# Leishmania donovani LDBPK_353740, Peroxisomal biogenesis factor 11 (PEX11) family protein [E9BSP5]

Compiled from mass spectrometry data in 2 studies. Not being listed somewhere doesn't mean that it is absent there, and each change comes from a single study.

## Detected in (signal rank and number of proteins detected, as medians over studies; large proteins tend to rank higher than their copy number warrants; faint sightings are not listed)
- cultured cells: rank 1900 of 5800 (2 studies, 1300 to 2500)

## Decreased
- Leishmania donovani ornithine decarboxylase deletion (del-odc) promastigotes; 24 h putrescine starvation vs putrescine-supplemented 0 h: 1.4-fold (n=3)
- Leishmania donovani ornithine decarboxylase deletion (del-odc) promastigotes; 48 h putrescine starvation vs putrescine-supplemented 0 h: 1.4-fold (n=3)